Chlamydomonas reinhardtii CHLRE_12g531900v5 (Flavodoxin-like domain-containing protein)

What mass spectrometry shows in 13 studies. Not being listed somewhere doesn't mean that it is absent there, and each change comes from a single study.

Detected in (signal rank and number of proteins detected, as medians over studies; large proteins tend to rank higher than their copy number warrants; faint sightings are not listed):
* cultured cells	#920 of 2600 (11 studies, middle half 770 to 1500)

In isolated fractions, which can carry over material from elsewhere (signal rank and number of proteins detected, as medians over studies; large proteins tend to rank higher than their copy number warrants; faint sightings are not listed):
* cultured cells, membranes	#470 of 1800 (1 study)

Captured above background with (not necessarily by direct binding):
* anti-HA pull-downs of plastid ribosomes (uL5c-HA) from Chlamydomonas reinhardtii CC-1690 cells vs anti-HA pull-downs from Chlamydomonas reinhardtii CC-1690 cells without HA-tagged protein | uL5c-HA pull-down vs untagged control, both at 25 °C | 9.9x (n=3)
* anti-HA pull-downs of plastid ribosomes (uL5c-HA) from Chlamydomonas reinhardtii CC-1690 cells vs anti-HA pull-downs from Chlamydomonas reinhardtii CC-1690 cells without HA-tagged protein | uL5c-HA pull-down vs untagged control, both after 180 min at 40 °C | 24x (n=3)